**rseB – Regulates activity of sigma-E factor in Yersinia pestis**

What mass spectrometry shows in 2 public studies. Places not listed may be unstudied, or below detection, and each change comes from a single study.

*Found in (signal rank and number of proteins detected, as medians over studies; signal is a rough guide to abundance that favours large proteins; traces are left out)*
cultured cells | rank 600 of 1600 (1 study)

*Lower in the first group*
Yersinia pestis KIM10+ grown in LB broth at 21 °C to mid-exponential phase | hdfR deletion vs wild type, grown at 21 °C | 1.8x (n=5)
Yersinia pestis KIM10+ grown in LB broth at 37 °C to mid-exponential phase | hdfR deletion vs wild type, grown at 37 °C | 1.9x (n=5)